bipA (Large ribosomal subunit assembly factor BipA), Clostridioides difficile

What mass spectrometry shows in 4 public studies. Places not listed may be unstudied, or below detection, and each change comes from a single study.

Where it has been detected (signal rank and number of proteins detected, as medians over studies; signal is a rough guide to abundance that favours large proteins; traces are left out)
* cultured cells (Clostridioides difficile with Agathobacter rectalis) [rank 510 of 1700 (1 study)]
* cultured cells [rank 540 of 1600 (3 studies, 410 to 580)]
* spores [rank 580 of 1100 (1 study)]